Title: Bos taurus GPD1L Glycerol-3-phosphate dehydrogenase

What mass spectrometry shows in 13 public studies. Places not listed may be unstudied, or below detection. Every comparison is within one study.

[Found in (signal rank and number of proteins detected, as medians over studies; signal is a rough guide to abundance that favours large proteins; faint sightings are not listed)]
- submandibular gland — rank 300 of 3100 (1 study)
- sperm — rank 410 of 2500 (1 study)
- blastocyst — rank 690 of 2200 (2 studies, 280 to 1100)
- rumen epithelium — rank 1500 of 3000 (1 study)
- kidney — rank 2000 of 5200 (1 study)
- arcuate nucleus — rank 1900 of 4300 (1 study)
- myoblasts — rank 2800 of 4800 (1 study)
- testis — rank 2800 of 4400 (1 study)

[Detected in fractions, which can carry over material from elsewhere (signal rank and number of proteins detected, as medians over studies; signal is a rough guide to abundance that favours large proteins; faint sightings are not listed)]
- heart, mitochondria — rank 750 of 3500 (1 study)
- uterine fluid, extracellular vesicles — rank 620 of 2100 (1 study)

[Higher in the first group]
- pools of 4 in vivo-developed embryos from Holstein donor cows; blastocyst vs 8-12 cell stage: quantified only in blastocyst (n=4)

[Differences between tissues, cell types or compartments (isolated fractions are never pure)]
- insoluble fraction of lens cortex fiber cells from bovine lenses; outer cortex region 2 vs inner cortex: 1.7× lower (n=4)